== LOC110258312, Complement C1q and tumor necrosis factor-related protein 9A in Sus scrofa [A0A287AFE3] ==

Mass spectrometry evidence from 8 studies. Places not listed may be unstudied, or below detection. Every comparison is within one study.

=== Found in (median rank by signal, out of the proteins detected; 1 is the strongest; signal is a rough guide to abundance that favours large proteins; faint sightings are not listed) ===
* blood serum — rank 61 of 320 (1 study)
* cerebrospinal fluid — rank 260 of 740 (1 study)
* lung — rank 1200 of 2800 (2 studies, 640 to 1700)
* lung — rank 2100 of 6100 (1 study)
* heart — rank 1300 of 2400 (1 study)
* fermented sausage (Sus scrofa with Lactococcus lactis) — rank 1300 of 1900 (1 study)

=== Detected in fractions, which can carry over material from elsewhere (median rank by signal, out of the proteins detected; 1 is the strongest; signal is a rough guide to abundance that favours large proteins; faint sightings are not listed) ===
* blood plasma, depleted of abundant proteins — rank 180 of 1100 (1 study)